== DNA-(apurinic or apyrimidinic site) endonuclease (5573854) in Aedes aegypti ==

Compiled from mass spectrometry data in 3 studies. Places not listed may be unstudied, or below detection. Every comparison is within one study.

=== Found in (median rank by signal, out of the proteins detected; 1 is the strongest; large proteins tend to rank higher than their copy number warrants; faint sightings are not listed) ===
- testis (Aedes aegypti with Wolbachia pipientis)  #76 of 2400 (1 study)
- larva  #340 of 860 (1 study)
- Aag-2 cells (Aedes aegypti with Chikungunya virus)  #810 of 1300 (1 study)

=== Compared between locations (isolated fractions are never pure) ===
- Aedes aegypti; early embryo vs testis: quantified only in testis (n=3)